Title: Homo sapiens MAF – Transcription factor Maf

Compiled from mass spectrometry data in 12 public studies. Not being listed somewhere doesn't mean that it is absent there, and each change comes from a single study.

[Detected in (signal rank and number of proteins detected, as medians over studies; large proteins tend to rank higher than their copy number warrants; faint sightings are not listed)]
MM.1S cells; no. 4400 of 6900 (2 studies, 4000 to 4700)
JJN-3 cells; no. 5400 of 8400 (1 study)

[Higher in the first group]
gemcitabine plus JNK-IN-8 vs gemcitabine alone, in human A375 melanoma cells: 2.3-fold (n=3)
Torin plus ATR inhibitor vs Torin alone, in cultured human cells (FamB set): 3-fold (n=4)
chronic heat stress 39 °C for 1 day vs 37 °C, wild type, in human HEK293T cells: 4.1-fold (n=3)
chronic heat stress 39 °C for 4 days vs 37 °C, wild type, in human HEK293T cells: 3.1-fold (n=3)
chronic heat stress 39 °C for 4 days vs 37 °C, Hsp90α knockout, in human HEK293T cells: 2.3-fold (n=3)
MG132 vs DMSO in cysteine-free medium, in human HEK293T cells: 1.6-fold (n=4)
10 nM R1881 vs ethanol vehicle, in human LNCaP cells grown in charcoal-stripped serum medium: quantified only in R1881 (n=3)

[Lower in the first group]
LPS (6 h) vs unstimulated, in human iPSC-derived macrophages (KOLF2 line) differentiated in culture: 3-fold (n=3)
LPS (24 h) vs unstimulated, in human iPSC-derived macrophages (KOLF2 line) differentiated in culture: 2.5-fold (n=3)
E14 (1 µM, 18 h) vs DMSO, in human MM.1S multiple myeloma cells: 8.1-fold (n=4)
H2O2 (60 min) vs untreated, in chromatin fraction of human U2OS cells: 1.8-fold (n=4)

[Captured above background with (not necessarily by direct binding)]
MAF long isoform-BioID2-HA pull-down vs myc-BioID2 alone, in streptavidin pull-downs of biotinylated proteins from human MCF7 cells: 760-fold (n=2)
MAF short isoform-BioID2-HA pull-down vs myc-BioID2 alone, in streptavidin pull-downs of biotinylated proteins from human MCF7 cells: 560-fold (n=2)
myc-BioID2-MAF long isoform pull-down vs myc-BioID2 alone, in streptavidin pull-downs of biotinylated proteins from human MCF7 cells: 900-fold (n=2)
myc-BioID2-MAF short isoform pull-down vs myc-BioID2 alone, in streptavidin pull-downs of biotinylated proteins from human MCF7 cells: 480-fold (n=2)

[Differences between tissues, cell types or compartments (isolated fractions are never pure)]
nucleus vs whole cell input, in human neural stem cells: 2.2-fold higher (n=4)
nucleus vs cytosol, in human neural stem cells: 2.7-fold higher (n=4)

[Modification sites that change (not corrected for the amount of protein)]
K283 acetylation (O75444): KANSL2 knockout vs wild type, in human JJN3 multiple myeloma cells: 2-fold higher (n=4)